# RAB2A, RAB2A, member RAS oncogene family, Sus scrofa [A0A480X841]

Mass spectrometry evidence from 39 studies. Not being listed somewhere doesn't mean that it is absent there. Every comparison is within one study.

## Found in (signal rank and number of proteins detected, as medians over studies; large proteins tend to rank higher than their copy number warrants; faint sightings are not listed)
- sperm; no. 34 of 1500 (2 studies, 29 to 38)
- sperm; no. 36 of 1700 (1 study)
- pituitary gland; no. 77 of 6400 (1 study)
- caudate nucleus; no. 300 of 5100 (1 study)
- anterior pituitary cells; no. 340 of 6400 (1 study)
- pancreatic ductal organoids; no. 440 of 8300 (1 study)
- pancreas; no. 450 of 6500 (2 studies, 340 to 560)
- oocytes; no. 260 of 1700 (1 study)
- glomerulus; no. 270 of 1400 (1 study)
- endometrium; no. 560 of 5100 (1 study)
- cerebral cortex; no. 530 of 4600 (1 study)
- jejunum; no. 300 of 1300 (1 study)
- artery; no. 380 of 2100 (1 study)
- longissimus dorsi muscle; no. 610 of 5100 (1 study)
- articular cartilage; no. 200 of 520 (1 study)
- jejunum (Sus scrofa domesticus with Porcine epidemic diarrhea virus); no. 370 of 1300 (1 study)
- granulosa cells; no. 640 of 3700 (2 studies, 590 to 700)
- kidney; no. 620 of 3300 (1 study)
- heart; no. 520 of 2400 (1 study)
- lung; no. 710 of 4200 (2 studies, 600 to 830)
- duodenum; no. 660 of 3500 (1 study)
- jejunum; no. 670 of 3500 (1 study)
- stomach pylorus; no. 670 of 3000 (1 study)
- liver; no. 780 of 3700 (2 studies, 690 to 880)
- lung upper lobe; no. 700 of 2900 (1 study)
- lung lower lobe; no. 770 of 3200 (1 study)
- breast; no. 640 of 2200 (1 study)
- distal colon; no. 780 of 3200 (1 study)
- airway leukocytes; no. 690 of 2400 (1 study)
- proximal colon; no. 850 of 3500 (1 study)
- left atrium; no. 1100 of 5200 (1 study)
- heart; no. 570 of 1400 (1 study)
- right atrium; no. 1100 of 5200 (1 study)
- IPEC-J2 cells; no. 720 of 2000 (1 study)
- ileum; no. 930 of 3300 (1 study)
- fermented sausage (Sus scrofa with Lactococcus lactis); no. 720 of 1900 (1 study)
- lung; no. 1100 of 4600 (1 study)
- cecum; no. 1000 of 3500 (1 study)
- small intestine submucosa; no. 620 of 1300 (1 study)
- vocal fold; no. 700 of 1600 (1 study)
- right ventricle; no. 1300 of 5000 (1 study)
- left ventricle; no. 1300 of 5000 (1 study)
- heart left ventricle; no. 940 of 2400 (2 studies, 840 to 1000)
- blood plasma; no. 700 of 1000 (1 study)
- IPEC-J2 cells (Sus scrofa with Salmonella enterica); no. 1100 of 2100 (1 study)
- skeletal muscle; no. 1400 of 3000 (1 study)
- peripheral blood mononuclear cells; no. 1400 of 2800 (1 study)
- stomach fundus; no. 1400 of 2400 (1 study)

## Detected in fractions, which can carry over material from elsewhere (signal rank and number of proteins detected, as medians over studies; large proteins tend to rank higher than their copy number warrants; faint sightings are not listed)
- gastric parietal cells, tubulovesicles; no. 52 of 2400 (1 study)
- gastric parietal cells, stimulation-associated vesicles; no. 75 of 2400 (1 study)
- artery, decellularized extracellular matrix; no. 370 of 2400 (1 study)
- seminal plasma, extracellular vesicles; no. 410 of 1800 (1 study)